# Atxn10 Ataxin-10 in Rattus norvegicus [Q9ER24]

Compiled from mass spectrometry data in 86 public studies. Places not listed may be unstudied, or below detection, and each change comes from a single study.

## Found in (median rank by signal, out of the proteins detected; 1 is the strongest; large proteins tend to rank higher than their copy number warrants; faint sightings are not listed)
primitive heart tube | rank 370 of 7100 (1 study)
heart primordium | rank 470 of 7200 (1 study)
cortical neurons | rank 350 of 3300 (2 studies, 290 to 400)
PC12 cells | rank 430 of 3600 (3 studies, 370 to 980)
cultured neuronal cells | rank 580 of 6300 (1 study)
INS-1 832/13 cells | rank 460 of 3200 (1 study)
INS-1E cells | rank 660 of 6300 (2 studies, 320 to 1000)
oligodendrocyte precursor cells | rank 490 of 3400 (1 study)
spermatids | rank 640 of 4200 (1 study)
RCS cells | rank 620 of 3400 (1 study)
neurointermediate lobe of pituitary | rank 940 of 7400 (2 studies, 790 to 1100)
spermatocytes | rank 730 of 4300 (1 study)
astrocytes | rank 670 of 3700 (1 study)
Sertoli cells | rank 780 of 4400 (1 study)
cardiomyocytes | rank 720 of 3500 (4 studies, 560 to 1700)
lateral septum | rank 790 of 3800 (1 study)
bone marrow mesenchymal stromal cells | rank 1200 of 7300 (1 study)
trigeminal ganglion | rank 950 of 4800 (1 study)
C6 cells | rank 510 of 1300 (1 study)
prostate | rank 890 of 3900 (1 study)
right atrium | rank 1200 of 5700 (1 study)
left atrium | rank 1100 of 5600 (1 study)
testis | rank 860 of 3000 (4 studies, 780 to 1100)
cardiac fibroblasts | rank 830 of 2800 (1 study)
left ventricle | rank 1200 of 5400 (1 study)
NR8383 macrophages | rank 590 of 1300 (1 study)
INS-1 cells | rank 1200 of 5000 (1 study)
NR8383 cells | rank 1000 of 3700 (2 studies, 490 to 1600)
right ventricle | rank 1300 of 5300 (1 study)
medial prefrontal cortex | rank 1200 of 4500 (1 study)
hippocampus | rank 1300 of 4600 (8 studies, middle half 1100 to 1400)
frontal cortex | rank 1500 of 5800 (2 studies, 1400 to 1500)
nucleus accumbens | rank 1500 of 5900 (2 studies, 1000 to 2000)
medial amygdala | rank 1300 of 4500 (1 study)
spinal cord | rank 1500 of 5500 (4 studies, 1100 to 1700)
heart left ventricle | rank 1300 of 3400 (3 studies, 640 to 1500)
brain | rank 1300 of 3200 (9 studies, middle half 1200 to 1600)
cardiomyocyte-neuron co-culture | rank 1200 of 2500 (1 study)
heart | rank 1600 of 4400 (7 studies, 530 to 3200)
heart ventricle | rank 1200 of 2100 (1 study)
spinal dorsal horn | rank 1100 of 1700 (1 study)
neocortex | rank 1600 of 3300 (1 study)
ovary | rank 1400 of 2400 (1 study)
cochlea | rank 1300 of 2000 (1 study)
lung | rank 2200 of 5100 (3 studies, 1400 to 3300)
kidney | rank 2300 of 5100 (5 studies, 1600 to 3600)
liver | rank 1900 of 3500 (10 studies, middle half 1500 to 2100)
cerebellar white matter | rank 2400 of 4900 (1 study)
spleen | rank 1800 of 2600 (1 study)
R28 cells | rank 2300 of 4200 (1 study)
thymus | rank 2200 of 3800 (1 study)
cerebellum molecular layer | rank 2600 of 5100 (1 study)
cerebral cortex | rank 2500 of 3900 (1 study)
kidney tubules | rank 3800 of 5900 (1 study)

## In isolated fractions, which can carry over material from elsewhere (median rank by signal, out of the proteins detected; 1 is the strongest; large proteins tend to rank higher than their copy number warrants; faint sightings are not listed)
INS-1E cells, cytoplasm | rank 540 of 6800 (1 study)
cultured neurons, membranes | rank 560 of 2300 (1 study)
cultured neuronal cells, culture medium | rank 660 of 2900 (1 study)
PC12 cells, culture medium | rank 570 of 1900 (1 study)
L6 myoblasts, membranes | rank 1300 of 6200 (1 study)
frontal cortex, synaptosomes | rank 1900 of 6700 (1 study)

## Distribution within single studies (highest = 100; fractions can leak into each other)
testis 100, brain 39, lung 26, heart 20, down to liver 14
testis 100, kidney 31, lung 29, skeletal muscle 19
tumor cell spheroids 100, microvascular fragment spheroids 35, angiotumoroids 33
fractions of INS-1E cells: cytoplasm 100, whole 40, nucleus 3, membranes 2

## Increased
liver microsomal fraction of adult male Wistar rats | morphine (10 mg/kg daily, 10 days) vs saline control | 1.6× (n=3)

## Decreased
angiotumoroids of primary rat breast tumor cells co-cultured with adipose-derived microvascular fragments in low-attachment culture vs spheroids of primary rat breast tumor cells grown in low-attachment culture | angiotumoroid (tumor cells plus microvascular fragments) vs tumor cell spheroid | 2.8× (n=4)

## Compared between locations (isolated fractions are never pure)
Rattus norvegicus INS-1E cells | cytoplasm vs total lysate | 1.9× higher (n=3)
Rattus norvegicus INS-1E cells | membrane fraction vs total lysate | 26× lower (n=3)
Rattus norvegicus INS-1E cells | nucleus vs total lysate | 12× lower (n=3)
Rattus norvegicus | liver vs brain | 2.9× lower (n=8, technical repeats)
Rattus norvegicus | testis vs liver, both fresh frozen | 3.3× higher (n=4)
Rattus norvegicus | testis vs kidney | 3.3× higher (n=4)
Rattus norvegicus | testis vs liver | 4.4× higher (n=3)